LHCB2.4 (Chlorophyll a-b binding protein 2.4, chloroplastic) in Arabidopsis thaliana

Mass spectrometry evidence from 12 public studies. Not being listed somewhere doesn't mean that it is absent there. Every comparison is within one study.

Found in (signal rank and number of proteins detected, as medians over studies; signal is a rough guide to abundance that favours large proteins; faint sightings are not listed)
• seedling (Arabidopsis thaliana with Actinacidiphila bryophytorum) | rank 28 of 2400 (1 study)
• seedling (Arabidopsis thaliana with Actinacidiphila cocklensis) | rank 29 of 2400 (1 study)
• rosette | rank 470 of 4600 (2 studies, 210 to 740)
• leaf epidermis | rank 630 of 3700 (1 study)
• leaf | rank 1600 of 3700 (3 studies, 280 to 2200)

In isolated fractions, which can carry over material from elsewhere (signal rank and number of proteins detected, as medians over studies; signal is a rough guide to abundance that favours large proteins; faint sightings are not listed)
• shoot, thylakoids | rank 23 of 2600 (1 study)
• leaf, thylakoid BN-PAGE band 2 | rank 34 of 440 (1 study)
• leaf, thylakoid BN-PAGE band 3 | rank 34 of 380 (1 study)
• thylakoid, grana | rank 34 of 240 (1 study)
• leaf, cell wall | rank 180 of 2300 (1 study)
• thylakoid, stroma lamellae | rank 78 of 410 (1 study)
• leaf, thylakoid BN-PAGE band 1 | rank 120 of 460 (1 study)

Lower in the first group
• rosettes of Arabidopsis thaliana Col-0 plants grown in 12 h light/12 h dark; 90 min twilight vs 0 min twilight in wild type: 6.8-fold (n=4)
• Arabidopsis thaliana Col-0 plants; nitrogen starvation vs control with nitrogen: 2-fold (n=4)